# PA1558 – KANL3/Tex30 alpha/beta hydrolase-like domain-containing protein, Pseudomonas aeruginosa

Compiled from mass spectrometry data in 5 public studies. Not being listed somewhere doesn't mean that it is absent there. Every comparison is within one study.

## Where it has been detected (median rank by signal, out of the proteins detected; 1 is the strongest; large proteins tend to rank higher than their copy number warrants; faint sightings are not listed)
* cultured cells (Pseudomonas aeruginosa with Pseudomonas phage WCHPA-P1) [rank 2000 of 3400 (1 study)]
* cultured cells [rank 2200 of 3900 (3 studies, 2000 to 2800)]

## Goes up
* Pseudomonas aeruginosa clinical isolate LESB58 grown in cation-adjusted Mueller-Hinton broth | hydrogen peroxide (2 h) vs untreated 2 h control | 1.9x (n=4)

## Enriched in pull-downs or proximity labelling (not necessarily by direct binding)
* streptavidin enrichments of D3 probe-labelled proteins from Pseudomonas aeruginosa PAO1 cells | 50 µM D3 probe enrichment vs DMSO | 3.6x (n=4)
* streptavidin enrichments of D3 probe-labelled proteins from Pseudomonas aeruginosa PAO1 cells | 100 µM D3 probe enrichment vs DMSO | 5.5x (n=4)